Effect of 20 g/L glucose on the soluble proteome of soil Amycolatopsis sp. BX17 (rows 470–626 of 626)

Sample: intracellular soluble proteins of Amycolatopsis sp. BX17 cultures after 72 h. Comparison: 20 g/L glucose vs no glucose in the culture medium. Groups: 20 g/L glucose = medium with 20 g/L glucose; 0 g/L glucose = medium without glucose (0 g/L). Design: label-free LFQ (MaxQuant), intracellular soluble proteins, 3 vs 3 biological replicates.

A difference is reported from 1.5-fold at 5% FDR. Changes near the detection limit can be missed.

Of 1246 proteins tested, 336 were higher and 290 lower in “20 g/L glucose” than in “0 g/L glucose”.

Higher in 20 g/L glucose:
C791_8424, 3-oxoacyl-[acyl-carrier protein] reductase [M2PSI4] — 1.9×, 3/3 agree
C791_1511, RNA-binding protein Jag [M2NZF4] — 1.8×, 3/3 agree
metE, 5-methyltetrahydropteroyltriglutamate--homocysteine methyltransferase [M2QQJ2] — 1.8×, 3/3 agree
C791_2146, N-succinyl-L,L-diaminopimelate aminotransferase alternative [M2PSF7] — 1.8×, 3/3 agree
C791_5919, Putative translation initiation inhibitor, yjgF family [M2QCK3] — 1.8×, 3/3 agree
rho, Transcription termination factor Rho [M2PYG4] — 1.8×, 3/3 agree
zwf, Glucose-6-phosphate 1-dehydrogenase [M2QQP6] — 1.8×, 3/3 agree
argD, Acetylornithine aminotransferase [M2QCI5] — 1.8×, 3/3 agree
mraY, Phospho-N-acetylmuramoyl-pentapeptide-transferase [M2QJT8] — 1.8×, 3/3 agree
C791_7757, Pyruvate kinase [M2QAJ3] — 1.8×, 3/3 agree
C791_4841, Putative ABC transporter ATP-binding protein [M2QF90] — 1.8×, 3/3 agree
C791_0376, Putative ATP-binding protein [M2PCR2] — 1.8×, 3/3 agree
C791_1646, Enoyl-[acyl-carrier-protein] reductase [M2QVI7] — 1.8×, 3/3 agree
C791_6655, Long-chain-fatty-acid--CoA ligase [M2PHA2] — 1.8×, 3/3 agree
C791_0094, Membrane-associated phospholipid phosphatase [M2P4H1] — 1.8×, 2/2 agree
C791_1838, Transcriptional regulator, IclR family [M2QMQ0] — 1.8×, 3/3 agree
C791_2638, DUF3027 domain-containing protein [M2Q565] — 1.8×, 3/3 agree
tpiA, Triosephosphate isomerase [M2QSH8] — 1.8×, 3/3 agree
C791_2467, Putative ABC transporter ATP-binding protein [M2NX67] — 1.8×, 3/3 agree
C791_7162, 23S rRNA (Guanosine-2-O-)-methyltransferase rlmB [M2QBP6] — 1.8×, 3/3 agree
C791_4786, Threonine dehydratase, catabolic [M2Q0I1] — 1.8×, 3/3 agree
C791_5580, Dihydrolipoyl dehydrogenase [M2PY11] — 1.8×, 3/3 agree
C791_8007, Phosphoglycerate mutase family [M2PEK0] — 1.8×, 2/2 agree
C791_3168, ABC transporter [M2PYU6] — 1.8×, 3/3 agree
C791_8341, Long-chain-fatty-acid--CoA ligase [M2Q971] — 1.8×, 3/3 agree
C791_7020, Lipoprotein [M2QSP2] — 1.7×, 3/3 agree
C791_6182, GNAT family N-acetyltransferase [M2PX21] — 1.7×, 3/3 agree
C791_2167, dTDP-4-dehydrorhamnose reductase [M2NY13] — 1.7×, 3/3 agree
C791_6155, Butirosin biosynthesis protein H N-terminal domain-containing protein [M2QR65] — 1.7×, 3/3 agree
C791_7376, Nicotinate phosphoribosyltransferase [M2Q9C9] — 1.7×, 3/3 agree
C791_7364, Phosphoserine phosphatase [M2NM91] — 1.7×, 3/3 agree
nrdR, Transcriptional repressor NrdR [M2QCP5] — 1.7×, 3/3 agree
C791_3517, Sporulation control protein [M2PPC1] — 1.7×, 3/3 agree
C791_0091, Flavin-dependent oxidoreductase [M2QUC0] — 1.7×, 3/3 agree
C791_2129, Cytokinin riboside 5-monophosphate phosphoribohydrolase [M2QLC6] — 1.7×, 3/3 agree
C791_5686, ChlI component of cobalt chelatase [M2QD23] — 1.7×, 3/3 agree
C791_8411, S-adenosylhomocysteine deaminase [M2Q8Q1] — 1.7×, 3/3 agree
dxs, 1-deoxy-D-xylulose-5-phosphate synthase [M2Q3Z5] — 1.7×, 3/3 agree
C791_4209, Putative helicase [M2QBE2] — 1.7×, 3/3 agree
C791_5384, Serine/threonine phosphatase PPP [M2PZB6] — 1.7×, 3/3 agree
pnp, Polyribonucleotide nucleotidyltransferase [M2QJK0] — 1.7×, 3/3 agree
C791_0982, NADH pyrophosphatase [M2Q4J3] — 1.7×, 3/3 agree
C791_1310, Choline dehydrogenase [M2Q890] — 1.7×, 3/3 agree
hisA, 1-(5-phosphoribosyl)-5-[(5-phosphoribosylamino)methylideneamino] imidazole-4-carboxamide isomerase [M2Q6Y6] — 1.7×, 3/3 agree
C791_4704, Transcriptional regulator, AsnC family [M2QHR1] — 1.6×, 3/3 agree
cysS, Cysteine--tRNA ligase [M2QA16] — 1.6×, 3/3 agree
C791_2342, Long-chain-fatty-acid--CoA ligase [M2Q5S7] — 1.6×, 3/3 agree
C791_2665, NADP-dependent malic enzyme [M2QMU7] — 1.6×, 3/3 agree
C791_4078, ComA operon protein 2 [M2Q1M2] — 1.6×, 3/3 agree
C791_2907, Two component transcriptional regulator, LuxR family [M2Q420] — 1.6×, 3/3 agree
C791_6683, Iron-dependent repressor IdeR/DtxR [M2QAP6] — 1.6×, 3/3 agree
C791_3745, Ribonuclease E [M2QJX5] — 1.6×, 3/3 agree
C791_1517, Beta sliding clamp [M2Q7W3] — 1.6×, 3/3 agree
argS, Arginine--tRNA ligase [M2PYG8] — 1.6×, 3/3 agree
C791_5355, Transcriptional regulator, TetR family [M2QE45] — 1.6×, 3/3 agree
C791_8497, Transcriptional regulator, AsnC family [M2Q6T6] — 1.6×, 3/3 agree
C791_5358, Ribose-phosphate pyrophosphokinase [M2NRR3] — 1.6×, 3/3 agree
purC, Phosphoribosylaminoimidazole-succinocarboxamide synthase [M2PHZ6] — 1.6×, 3/3 agree
C791_3489, Alkaline phosphatase family protein [M2Q326] — 1.6×, 3/3 agree
C791_3632, ABC transporter ATP-binding protein [M2NUC2] — 1.6×, 3/3 agree
C791_7381, Molybdopterin converting factor small subunit [M2Q9D3] — 1.6×, 3/3 agree
C791_8222, Gamma-glutamyl phosphate reductase [M2Q9A5] — 1.6×, 3/3 agree
C791_2314, Aldehyde dehydrogenase [M2QNA9] — 1.6×, 3/3 agree
C791_1501, Thioredoxin [M2NZE8] — 1.6×, 3/3 agree
C791_1518, 6-phosphogluconate dehydrogenase, decarboxylating [M2QN13] — 1.6×, 3/3 agree
ffh, Signal recognition particle protein [M2QQ14] — 1.6×, 3/3 agree
C791_5275, Amphi-Trp domain-containing protein [M2QEU0] — 1.6×, 3/3 agree
C791_0320, Endopeptidase La [M2Q7Y0] — 1.5×, 3/3 agree
C791_1217, Dihydrofolate reductase [M2PUC9] — 1.5×, 3/3 agree
C791_7322, Putative lipoprotein [M2QBD8] — 1.5×, 3/3 agree
C791_7575, ESX secretion-associated protein EspG [M2PVY4] — 1.5×, 3/3 agree
aroC, Chorismate synthase [M2P1S1] — 1.5×, 3/3 agree
C791_5364, Malyl-CoA lyase [M2PZA1] — 1.5×, 3/3 agree
C791_3487, Hydrolase TatD [M2PP91] — 1.5×, 3/3 agree
murF, UDP-N-acetylmuramoyl-tripeptide--D-alanyl-D-alanine ligase [M2Q4R2] — 1.5×, 3/3 agree
C791_0686, Exoenzymes regulatory protein AepA [M2NIM4] — 1.5×, 3/3 agree
aspS, Aspartate--tRNA(Asp/Asn) ligase [M2QLQ2] — 1.5×, 3/3 agree

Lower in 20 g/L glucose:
C791_6522, Putative monooxygenase [M2NPA7] — 1.8×, 3/3 agree
C791_1337, Aliphatic amidase amiE [M2Q814] — 1.8×, 3/3 agree
rplR, 50S ribosomal protein L18 [M2PSU8] — 1.8×, 3/3 agree
atpG, ATP synthase gamma chain [M2QUJ3] — 1.8×, 3/3 agree
C791_0339, Glutamine amidotransferase class-I [M2Q642] — 1.8×, 3/3 agree
C791_7121, Nuclease [M2Q9W6] — 1.8×, 3/3 agree
C791_7862, Oligopeptide transport ATP-binding protein OppF [M2Q9W4] — 1.8×, 3/3 agree
C791_0115, O-antigen export system, ATP-binding protein [M2QDN8] — 1.8×, 2/2 agree
C791_6887, Isovaleryl-CoA dehydrogenase [M2P1F1] — 1.8×, 2/2 agree
C791_6565, Pyridoxamine 5'-phosphate oxidase [M2QAX9] — 1.8×, 3/3 agree
uvrA, UvrABC system protein A [M2QGB0] — 1.8×, 3/3 agree
C791_4766, Glutamine synthetase family protein [M2NT24] — 1.8×, 3/3 agree
C791_3604, Uncharacterized protein [M2QK88] — 1.8×, 3/3 agree
C791_6497, Putative iron binding protein [M2NP91] — 1.8×, 3/3 agree
C791_0717, Phenylacetate-CoA oxygenase, PaaG subunit [M2PQV6] — 1.8×, 2/2 agree
C791_1727, ATP-dependent RNA helicase [M2Q772] — 1.8×, 3/3 agree
dnaK, Chaperone protein DnaK [M2NSN2] — 1.8×, 3/3 agree
C791_2252, Putative two-component system response regulator [M2Q5I4] — 1.8×, 3/3 agree
C791_6846, Alkyl hydroperoxide reductase subunit C-like protein [M2QAB5] — 1.8×, 3/3 agree
C791_3128, Thiamine pyrophosphate-requiring enzyme [M2PYQ6] — 1.7×, 3/3 agree
C791_2161, dTDP-Rha A-D-GlcNAc-diphosphoryl polyprenol, A-3-L-rhamnosyl transferase WbbL [M2PSH1] — 1.7×, 3/3 agree
C791_8104, Methylcrotonyl-CoA carboxylase biotin-containing subunit [M2QPR5] — 1.7×, 3/3 agree
C791_1488, Methyltransferase domain-containing protein [M2QMY6] — 1.7×, 3/3 agree
C791_0880, Glycerate kinase [M2PV55] — 1.7×, 3/3 agree
C791_1668, Putative SimX4-like protein [M2P478] — 1.7×, 3/3 agree
C791_6455, Aldo-keto reductase [M2NPE6] — 1.7×, 3/3 agree
ndk, Nucleoside diphosphate kinase [M2NUL1] — 1.7×, 3/3 agree
C791_3292, Response regulator receiver [M2QL87] — 1.7×, 3/3 agree
C791_0436, Biotin carboxylase of acetyl-CoA carboxylase [M2PCM9] — 1.7×, 3/3 agree
kbl, 2-amino-3-ketobutyrate coenzyme A ligase [M2QRN7] — 1.7×, 3/3 agree
rplV, 50S ribosomal protein L22 [M2NKA4] — 1.7×, 3/3 agree
C791_3427, S-adenosyl methyltransferase [M2PPU3] — 1.7×, 3/3 agree
C791_2933, Delta-1-pyrroline-5-carboxylate dehydrogenase [M2QJ60] — 1.7×, 3/3 agree
C791_3664, Histidine kinase [M2QHC2] — 1.7×, 3/3 agree
C791_4768, Aldehyde dehydrogenase [M2QFM1] — 1.7×, 3/3 agree
C791_7326, Succinate dehydrogenase iron-sulfur protein [M2Q9P6] — 1.7×, 3/3 agree
C791_0077, 4-keto-6-deoxy-N-Acetyl-D-hexosaminyl-(Lipid carrier) aminotransferase [M2QVU9] — 1.7×, 3/3 agree
C791_7378, Transcriptional regulatory protein [M2PG00] — 1.7×, 3/3 agree
mshC, L-cysteine:1D-myo-inositol 2-amino-2-deoxy-alpha-D-glucopyranoside ligase [M2P476] — 1.7×, 3/3 agree
C791_4749, Cell division initiation protein [M2QHV0] — 1.7×, 3/3 agree
C791_1063, Sensory box/GGDEF family protein [M2P087] — 1.7×, 3/3 agree
C791_2464, DoxX family protein [M2QKF4] — 1.7×, 3/3 agree
C791_7722, Glucose-6-phosphate dehydrogenase [M2QAE9] — 1.6×, 3/3 agree
pdxH, Pyridoxine/pyridoxamine 5-phosphate oxidase [M2QMK4] — 1.6×, 3/3 agree
C791_7319, Sugar ABC transporter integral membrane protein [M2NMM8] — 1.6×, 3/3 agree
C791_4048, Putative ABC transporter ATP-binding protein [M2QGF2] — 1.6×, 2/2 agree
groL, 60 kDa chaperonin [M2QB64] — 1.6×, 3/3 agree
ppk, Polyphosphate kinase [M2Q655] — 1.6×, 3/3 agree
glmS, Glutamine--fructose-6-phosphate aminotransferase [isomerizing] [M2PE34] — 1.6×, 3/3 agree
atpH, ATP synthase subunit delta [M2P3C3] — 1.6×, 3/3 agree
C791_6515, Dihydrolipoamide acetyltransferase component of pyruvate dehydrogenase complex [M2QD69] — 1.6×, 3/3 agree
C791_0141, ESX secretion-associated protein EspG [M2QUG9] — 1.6×, 2/2 agree
C791_3823, Phosphate starvation-inducible protein PhoH [M2Q2T5] — 1.6×, 3/3 agree
rpsP, 30S ribosomal protein S16 [M2PTI9] — 1.6×, 3/3 agree
C791_1205, DNA-binding response regulator, LuxR family [M2PUM6] — 1.6×, 3/3 agree
C791_3229, Cation transporter [M2P3V2] — 1.6×, 3/3 agree
gcvT, Aminomethyltransferase [M2Q0Q6] — 1.6×, 3/3 agree
C791_2741, MoxR-like ATPase [M2QJS5] — 1.6×, 3/3 agree
C791_6685, UDP-glucose 4-epimerase [M2PHD8] — 1.6×, 3/3 agree
dapA, 4-hydroxy-tetrahydrodipicolinate synthase [M2PQR7] — 1.6×, 3/3 agree
C791_1718, GCN5-related N-acetyltransferase [M2QMA0] — 1.6×, 3/3 agree
atpF, ATP synthase subunit b [M2QCA0] — 1.6×, 3/3 agree
prcA, Proteasome subunit alpha [M2QTK0] — 1.6×, 3/3 agree
C791_3277, EcsC family protein [M2QL74] — 1.6×, 3/3 agree
atpD, ATP synthase subunit beta [M2QT09] — 1.6×, 3/3 agree
C791_3058, Putative translation initiation inhibitor, yjgF family [M2P3F6] — 1.6×, 3/3 agree
eno, Enolase [M2QNI1] — 1.6×, 3/3 agree
C791_7302, Putative cytochrome P450 hydroxylase [M2QBB8] — 1.6×, 3/3 agree
C791_7070, Putative two-component system response regulator [M2PGS6] — 1.6×, 3/3 agree
C791_4220, Putative dipeptidase PepE [M2QRX2] — 1.6×, 3/3 agree
C791_6049, Long-chain-fatty-acid--CoA ligase [M2QQW2] — 1.5×, 3/3 agree
C791_0023, Interphotoreceptor retinoid-binding protein [M2PZH0] — 1.5×, 3/3 agree
C791_1427, ESX secretion-associated protein EspG [M2Q7N4] — 1.5×, 3/3 agree
C791_6982, Exodeoxyribonuclease III [M2P1P2] — 1.5×, 3/3 agree
C791_2334, Methionine--tRNA ligase [M2QNC8] — 1.5×, 3/3 agree
C791_3984, Nitroreductase [M2QJH8] — 1.5×, 3/3 agree
C791_8020, ATPase [M2Q7T9] — 1.5×, 3/3 agree
trpE, Anthranilate synthase component 1 [M2QPH4] — 1.5×, 3/3 agree
idi, Isopentenyl-diphosphate Delta-isomerase [M2NI89] — 1.5×, 3/3 agree
rplO, 50S ribosomal protein L15 [M2PDY9] — 1.5×, 3/3 agree